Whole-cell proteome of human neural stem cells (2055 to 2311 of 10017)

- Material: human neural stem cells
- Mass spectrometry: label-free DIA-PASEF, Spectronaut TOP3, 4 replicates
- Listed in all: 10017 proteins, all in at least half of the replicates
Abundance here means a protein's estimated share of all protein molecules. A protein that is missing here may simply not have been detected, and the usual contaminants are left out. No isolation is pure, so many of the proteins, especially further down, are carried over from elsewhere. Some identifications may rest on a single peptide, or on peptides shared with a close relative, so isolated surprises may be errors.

VPS26B [Q4G0F5]: 99 ppm, known location: cytoplasm and membrane; CAMK2D [Q13557]: 99 ppm, known location: cell membrane and sarcolemma; GNL1 [P36915]: 99 ppm; MRPS10 [P82664]: 99 ppm, known location: mitochondrion; TSR1 [Q2NL82]: 99 ppm, known location: nucleus and nucleolus; ADISSP [Q9GZN8]: 99 ppm, known location: secreted; TFCP2 [Q12800]: 99 ppm, known location: nucleus; NFX1 [Q12986]: 99 ppm, known location: nucleus; ANKHD1 [Q8IWZ3]: 99 ppm, known location: cytoplasm; PARVA [Q9NVD7]: 99 ppm, known location: cell junction and focal adhesion; MRPS2 [Q9Y399]: 99 ppm, known location: mitochondrion; TFIP11 [Q9UBB9]: 99 ppm, known location: cytoplasm and nucleus; VTI1B [Q9UEU0]: 99 ppm, known location: early endosome membrane and late endosome membrane; PLCD1 [P51178]: 99 ppm; MIX23 [Q4VC31]: 99 ppm; DUT [P33316]: 98 ppm, known location: nucleus and mitochondrion; TMEM231 [Q9H6L2]: 98 ppm, known location: cell projection and cilium membrane; SELENOI [Q9C0D9]: 98 ppm, known location: endoplasmic reticulum; CERS2 [Q96G23]: 98 ppm, known location: endoplasmic reticulum; LLPH [Q9BRT6]: 98 ppm, known location: nucleus and nucleolus; SAP130 [Q9H0E3]: 98 ppm, known location: nucleus; RBM42 [Q9BTD8]: 98 ppm, known location: nucleus and cytoplasm; SLK [Q9H2G2]: 98 ppm, known location: cytoplasm; RAP1GDS1 [P52306]: 98 ppm, known location: cytoplasm and cytosol; CTTNBP2 [Q8WZ74]: 98 ppm, known location: cytoplasm and cell cortex; MEIS3P2 [A8K0S8]: 98 ppm, known location: nucleus; SMARCAD1 [Q9H4L7]: 98 ppm, known location: nucleus and chromosome.
CROCC [Q5TZA2]: 98 ppm, known location: cytoplasm and cytoskeleton; EBP [Q15125]: 98 ppm, known location: endoplasmic reticulum and nucleus; CHID1 [Q9BWS9]: 98 ppm, known location: secreted and lysosome; TIMELESS [Q9UNS1]: 97 ppm, known location: nucleus and chromosome; CHCHD1 [Q96BP2]: 97 ppm, known location: mitochondrion and nucleus; PSME3IP1 [Q9GZU8]: 97 ppm, known location: nucleus; CEP41 [Q9BYV8]: 97 ppm, known location: cytoplasm and cytoskeleton; AP1S2 [P56377]: 97 ppm, known location: Golgi and cytoplasmic vesicle membrane; DDAH1 [O94760]: 97 ppm; AAAS [Q9NRG9]: 97 ppm, known location: nucleus and nuclear pore complex; PEX14 [O75381]: 97 ppm, known location: peroxisome; ASB15 [Q8WXK1]: 97 ppm; MTX1 [Q13505]: 97 ppm, known location: membrane and mitochondrion; NOLC1 [Q14978]: 97 ppm, known location: nucleus and nucleolus; PRIM1 [P49642]: 97 ppm; RNF214 [Q8ND24]: 97 ppm; ANXA7 [P20073]: 97 ppm; LRBA [P50851]: 97 ppm, known location: cell membrane and endoplasmic reticulum; CHMP1B [Q7LBR1]: 97 ppm, known location: cytoplasm and cytosol; ARF6 [P62330]: 96 ppm, known location: cytoplasm and cytosol; CORO1A [P31146]: 96 ppm, known location: cytoplasm and cytoskeleton; DPF2 [Q92785]: 96 ppm, known location: nucleus and cytoplasm; PC [P11498]: 96 ppm, known location: mitochondrion; ATP11B [Q9Y2G3]: 96 ppm, known location: recycling endosome membrane and early endosome; TDP2 [O95551]: 96 ppm, known location: nucleus and pml body; MRPS9 [P82933]: 96 ppm, known location: mitochondrion; RALB [P11234]: 96 ppm, known location: cell membrane and midbody.
GNPNAT1 [Q96EK6]: 96 ppm, known location: Golgi and endosome membrane; CYFIP1 [Q7L576]: 96 ppm, known location: cytoplasm and perinuclear region; PSMG2 [Q969U7]: 96 ppm, known location: nucleus; MGST3 [O14880]: 96 ppm, known location: mitochondrion; SRPRA [P08240]: 96 ppm, known location: endoplasmic reticulum; RBM28 [Q9NW13]: 96 ppm, known location: nucleus and nucleolus; INPP4A [Q96PE3]: 96 ppm, known location: early endosome membrane and recycling endosome membrane; RRP12 [Q5JTH9]: 96 ppm, known location: nucleus and nucleolus; TBCC [Q15814]: 96 ppm, known location: cytoplasm; DMD [P11532]: 96 ppm, known location: cell membrane and sarcolemma; HIBCH [Q6NVY1]: 96 ppm, known location: mitochondrion; RHOG [P84095]: 96 ppm, known location: cell membrane; TNFRSF10B [O14763]: 96 ppm, known location: membrane; MRPS6 [P82932]: 96 ppm, known location: mitochondrion; FLII [Q13045]: 96 ppm, known location: nucleus and cytoplasm; NELFA [Q9H3P2]: 96 ppm, known location: nucleus; AASDHPPT [Q9NRN7]: 96 ppm, known location: cytoplasm and cytosol; SLC39A10 [Q9ULF5]: 95 ppm, known location: cell membrane and apical cell membrane; PIN4 [Q9Y237]: 95 ppm, known location: nucleus and nucleolus; MRPS27 [Q92552]: 95 ppm, known location: cytoplasm and mitochondrion; CAST [P20810]: 95 ppm; CTR9 [Q6PD62]: 95 ppm, known location: nucleus; CHERP [Q8IWX8]: 95 ppm, known location: cytoplasm and perinuclear region; SRR [Q9GZT4]: 95 ppm; ACOT9 [Q9Y305]: 95 ppm, known location: mitochondrion; PAAT [Q9H8K7]: 95 ppm, known location: cytoplasm and mitochondrion; AGRN [O00468]: 95 ppm, known location: secreted and extracellular space.
NOC3L [Q8WTT2]: 95 ppm, known location: nucleus and nucleolus; RBM26 [Q5T8P6]: 95 ppm; CKMT1A [P12532]: 95 ppm, known location: mitochondrion; PTCD3 [Q96EY7]: 95 ppm, known location: mitochondrion; RNMT [O43148]: 95 ppm, known location: nucleus; TEX10 [Q9NXF1]: 95 ppm, known location: nucleus and nucleoplasm; PREPL [Q4J6C6]: 95 ppm, known location: cytoplasm and cytosol; TXNIP [Q9H3M7]: 95 ppm, known location: cytoplasm and nucleus; BLVRB [P30043]: 95 ppm, known location: cytoplasm; PLS3 [P13797]: 94 ppm, known location: cytoplasm; CBR3 [O75828]: 94 ppm, known location: cytoplasm; CEP131 [Q9UPN4]: 94 ppm, known location: cytoplasm and cytoskeleton; AIDA [Q96BJ3]: 94 ppm; PLEC [Q15149]: 94 ppm, known location: cytoplasm and cytoskeleton; ABRACL [Q9P1F3]: 94 ppm; MCAM [P43121]: 94 ppm, known location: membrane; LCLAT1 [Q6UWP7]: 94 ppm, known location: endoplasmic reticulum; DCAF13 [Q9NV06]: 94 ppm, known location: nucleus and nucleolus; MRPL28 [Q13084]: 94 ppm, known location: mitochondrion; CLDN6 [P56747]: 94 ppm, known location: cell junction and tight junction; CHD1L [Q86WJ1]: 94 ppm, known location: nucleus and chromosome; SBDS [Q9Y3A5]: 94 ppm, known location: cytoplasm and nucleus; MRPL34 [Q9BQ48]: 94 ppm, known location: mitochondrion; NDUFB1 [O75438]: 94 ppm, known location: mitochondrion; FERMT2 [Q96AC1]: 94 ppm, known location: cytoplasm and cell cortex; LARS2 [Q15031]: 94 ppm, known location: mitochondrion; SCAF11 [Q99590]: 94 ppm, known location: nucleus.
UBLCP1 [Q8WVY7]: 94 ppm, known location: nucleus; FKBP9 [O95302]: 94 ppm, known location: endoplasmic reticulum; ILVBL [A1L0T0]: 94 ppm, known location: endoplasmic reticulum; ALDH4A1 [P30038]: 94 ppm, known location: mitochondrion; BORCS5 [Q969J3]: 94 ppm, known location: lysosome; PKN2 [Q16513]: 94 ppm, known location: cytoplasm and nucleus; VKORC1L1 [Q8N0U8]: 93 ppm, known location: endoplasmic reticulum; CHMP4A [Q9BY43]: 93 ppm, known location: cytoplasmic vesicle membrane and late endosome membrane; HSDL2 [Q6YN16]: 93 ppm, known location: peroxisome and mitochondrion; PSMD9 [O00233]: 93 ppm; EML1 [O00423]: 93 ppm, known location: cytoplasm and perinuclear region; PGM1 [P36871]: 93 ppm, known location: cytoplasm; THOC6 [Q86W42]: 93 ppm, known location: nucleus; CHMP2A [O43633]: 93 ppm, known location: late endosome membrane and nucleus; DCPS [Q96C86]: 93 ppm, known location: cytoplasm and nucleus; GSTM2 [P28161]: 93 ppm, known location: cytoplasm; HAGH [Q16775]: 93 ppm, known location: mitochondrion and cytoplasm; CYFIP2 [Q96F07]: 93 ppm, known location: cytoplasm and nucleus; TLE4 [Q04727]: 93 ppm, known location: nucleus; PPP6R2 [O75170]: 93 ppm, known location: cytoplasm; CDK9 [P50750]: 93 ppm, known location: nucleus and cytoplasm; RBM15 [Q96T37]: 93 ppm, known location: nucleus and nucleoplasm; IQGAP2 [Q13576]: 93 ppm; TARS2 [Q9BW92]: 92 ppm, known location: mitochondrion; NME4 [O00746]: 92 ppm, known location: mitochondrion; KPNA6 [O60684]: 92 ppm; TMEM106B [Q9NUM4]: 92 ppm, known location: late endosome membrane and lysosome.
DCTN5 [Q9BTE1]: 92 ppm, known location: cytoplasm and cytoskeleton; ABCF2 [Q9UG63]: 92 ppm; TWF2 [Q6IBS0]: 92 ppm, known location: cytoplasm and cytoskeleton; CLUH [O75153]: 92 ppm, known location: cytoplasm and cytoplasmic granule; SUPT6H [Q7KZ85]: 92 ppm, known location: nucleus; MYCBP [Q99417]: 92 ppm, known location: cytoplasm and nucleus; EIF4E2 [O60573]: 92 ppm, known location: cytoplasm and p-body; HEXA [P06865]: 92 ppm, known location: lysosome; SLC25A21 [Q9BQT8]: 92 ppm, known location: mitochondrion; NF1 [P21359]: 92 ppm, known location: nucleus and nucleolus; RUFY1 [Q96T51]: 92 ppm, known location: early endosome membrane; ATAT1 [Q5SQI0]: 92 ppm, known location: cytoplasm and membrane; MGST2 [Q99735]: 92 ppm, known location: endoplasmic reticulum and microsome membrane; MED20 [Q9H944]: 92 ppm, known location: nucleus; CYP4F2 [P78329]: 92 ppm, known location: microsome membrane and endoplasmic reticulum; DNAJB2 [P25686]: 92 ppm, known location: cytoplasm and nucleus; PLXNB2 [O15031]: 92 ppm, known location: cell membrane; FAM50A [Q14320]: 92 ppm, known location: nucleus; CIAO1 [O76071]: 92 ppm, known location: cytoplasm; RCC1L [Q96I51]: 92 ppm, known location: mitochondrion; FNTA [P49354]: 92 ppm; IKBIP [Q70UQ0]: 92 ppm, known location: endoplasmic reticulum; RAI14 [Q9P0K7]: 91 ppm, known location: cytoplasm and cytoskeleton; DAG1 [Q14118]: 91 ppm, known location: secreted and extracellular space; TMX3 [Q96JJ7]: 91 ppm, known location: endoplasmic reticulum; CHTOP [Q9Y3Y2]: 91 ppm, known location: nucleus and nucleolus; GINS2 [Q9Y248]: 91 ppm, known location: nucleus and chromosome.
ILK [Q13418]: 91 ppm, known location: cell junction and focal adhesion; ALKBH5 [Q6P6C2]: 91 ppm, known location: nucleus; DNAJA3 [Q96EY1]: 91 ppm, known location: mitochondrion and cytoplasm; METTL16 [Q86W50]: 91 ppm, known location: nucleus and cytoplasm; MRPL58 [Q14197]: 91 ppm, known location: mitochondrion; PDE6B [P35913]: 91 ppm, known location: membrane and cell projection; DIP2B [Q9P265]: 91 ppm, known location: cell projection and dendrite; DDX28 [Q9NUL7]: 91 ppm, known location: nucleus and mitochondrion; TP53RK [Q96S44]: 91 ppm, known location: cytoplasm and nucleus; GIGYF2 [Q6Y7W6]: 91 ppm; CBL [P22681]: 91 ppm, known location: cytoplasm and cell membrane; ARPC5 [O15511]: 91 ppm, known location: cytoplasm and cytoskeleton; APOO [Q9BUR5]: 91 ppm, known location: mitochondrion and secreted; RIDA [P52758]: 91 ppm, known location: cytoplasm and nucleus; CYB5A [P00167]: 91 ppm, known location: endoplasmic reticulum and microsome membrane; MMUT [P22033]: 91 ppm, known location: mitochondrion and cytoplasm; CELF1 [Q92879]: 91 ppm, known location: nucleus and cytoplasm; RIMOC1 [A6NDU8]: 91 ppm, known location: cytoplasm and cytosol; CD81 [P60033]: 90 ppm, known location: cell membrane and basolateral cell membrane; ATP13A1 [Q9HD20]: 90 ppm, known location: endoplasmic reticulum; UBTF [P17480]: 90 ppm, known location: nucleus and nucleolus; GRB2 [P62993]: 90 ppm, known location: nucleus and cytoplasm; KPNA1 [P52294]: 90 ppm, known location: cytoplasm and nucleus; SSR1 [P43307]: 90 ppm, known location: endoplasmic reticulum; HCCS [P53701]: 90 ppm, known location: mitochondrion and membrane; STUB1 [Q9UNE7]: 90 ppm, known location: cytoplasm and nucleus; GNL2 [Q13823]: 90 ppm, known location: nucleus and nucleolus.
GREB1L [Q9C091]: 90 ppm, known location: membrane; TTYH1 [Q9H313]: 90 ppm, known location: cell membrane; GCA [P28676]: 90 ppm, known location: cytoplasm and cytoplasmic granule membrane; ECHDC1 [Q9NTX5]: 90 ppm, known location: cytoplasm and cytosol; TM9SF4 [Q92544]: 90 ppm, known location: membrane and Golgi; METTL3 [Q86U44]: 90 ppm, known location: nucleus and cytoplasm; XPOT [O43592]: 90 ppm, known location: nucleus and cytoplasm; MT-ATP8 [P03928]: 89 ppm, known location: mitochondrion; ERI3 [O43414]: 89 ppm; CUL5 [Q93034]: 89 ppm, known location: nucleus; CLASP2 [O75122]: 89 ppm, known location: cytoplasm and cytoskeleton; RBM27 [Q9P2N5]: 89 ppm, known location: cytoplasm and nucleus; NTMT1 [Q9BV86]: 89 ppm, known location: nucleus; PPP1R18 [Q6NYC8]: 89 ppm, known location: cytoplasm and cytoskeleton; GRWD1 [Q9BQ67]: 89 ppm, known location: nucleus and nucleolus; GOLGA2 [Q08379]: 89 ppm, known location: Golgi and endoplasmic reticulum; KRI1 [Q8N9T8]: 89 ppm; ADAM10 [O14672]: 89 ppm, known location: cell membrane and Golgi; ZPR1 [O75312]: 89 ppm, known location: nucleus and nucleolus; NOP9 [Q86U38]: 89 ppm; MRPL46 [Q9H2W6]: 89 ppm, known location: mitochondrion; ARFGAP2 [Q8N6H7]: 88 ppm, known location: cytoplasm and Golgi; RAB3GAP2 [Q9H2M9]: 88 ppm, known location: cytoplasm and endoplasmic reticulum; AFG2A [Q8NB90]: 88 ppm, known location: cytoplasm and mitochondrion; EMC1 [Q8N766]: 88 ppm, known location: endoplasmic reticulum; TTC13 [Q8NBP0]: 88 ppm; TMEM30A [Q9NV96]: 88 ppm, known location: membrane and cell membrane.
BTAF1 [O14981]: 88 ppm, known location: nucleus; RB1 [P06400]: 88 ppm, known location: nucleus and cytoplasm; NDUFS8 [O00217]: 88 ppm, known location: mitochondrion; EHMT2 [Q96KQ7]: 88 ppm, known location: nucleus and chromosome; POLDIP2 [Q9Y2S7]: 88 ppm, known location: mitochondrion and nucleus; MLH1 [P40692]: 88 ppm, known location: nucleus and chromosome; NME2P1 [O60361]: 88 ppm; RBM34 [P42696]: 88 ppm, known location: nucleus and nucleolus; PI4KA [P42356]: 88 ppm, known location: cytoplasm and cell membrane; ZCCHC8 [Q6NZY4]: 88 ppm, known location: nucleus and nucleoplasm; MORF4L2 [Q15014]: 88 ppm, known location: nucleus; LSM8 [O95777]: 88 ppm, known location: nucleus; PGM2L1 [Q6PCE3]: 88 ppm, known location: cytoplasm and cytosol; AP2S1 [P53680]: 88 ppm, known location: cell membrane and membrane; MMS19 [Q96T76]: 88 ppm, known location: nucleus and cytoplasm; SAAL1 [Q96ER3]: 88 ppm, known location: nucleus; M6PR [P20645]: 88 ppm, known location: lysosome; RFT1 [Q96AA3]: 87 ppm, known location: endoplasmic reticulum; ERP44 [Q9BS26]: 87 ppm, known location: endoplasmic reticulum; NADK2 [Q4G0N4]: 87 ppm, known location: mitochondrion; NDUFA12 [Q9UI09]: 87 ppm, known location: mitochondrion; CZIB [Q9NWV4]: 87 ppm; STXBP1 [P61764]: 87 ppm, known location: cytoplasm and cytosol; TAF7 [Q15545]: 87 ppm, known location: nucleus; ANXA3 [P12429]: 87 ppm; TCF25 [Q9BQ70]: 87 ppm, known location: nucleus and cytoplasm; FOCAD [Q5VW36]: 87 ppm, known location: cell junction and focal adhesion.
FAM114A2 [Q9NRY5]: 87 ppm; ASRGL1 [Q7L266]: 87 ppm, known location: cytoplasm; VPS36 [Q86VN1]: 87 ppm, known location: cytoplasm and endosome; MTOR [P42345]: 87 ppm, known location: lysosome and endoplasmic reticulum; WDR43 [Q15061]: 87 ppm, known location: nucleus and nucleolus; GAMT [Q14353]: 87 ppm; CAB39 [Q9Y376]: 87 ppm, known location: cytoplasm; RABL3 [Q5HYI8]: 87 ppm; ZNF462 [Q96JM2]: 87 ppm, known location: nucleus; FANCD2 [Q9BXW9]: 87 ppm, known location: nucleus; YIF1B [Q5BJH7]: 87 ppm, known location: endoplasmic reticulum and Golgi; AP3M1 [Q9Y2T2]: 87 ppm, known location: Golgi and cytoplasmic vesicle membrane; STRN3 [Q13033]: 86 ppm, known location: cytoplasm and membrane; PDE12 [Q6L8Q7]: 86 ppm, known location: mitochondrion.